LPU83_pLPU83d_0203 Large extracellular alpha-helical protein in Rhizobium favelukesii

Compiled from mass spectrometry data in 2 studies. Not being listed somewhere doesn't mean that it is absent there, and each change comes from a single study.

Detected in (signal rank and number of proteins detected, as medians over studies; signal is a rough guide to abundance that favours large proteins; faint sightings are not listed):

cultured cells | no. 690 of 3300 (1 study)

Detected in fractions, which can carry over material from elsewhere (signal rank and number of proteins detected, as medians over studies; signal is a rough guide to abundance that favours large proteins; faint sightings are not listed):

cultured cells, cytosol | no. 210 of 1800 (1 study)

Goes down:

cytosolic protein fraction of Rhizobium favelukesii LPU83 cultures; acid stress (pH 4.6) vs neutral pH 7: 4.3× (n=3)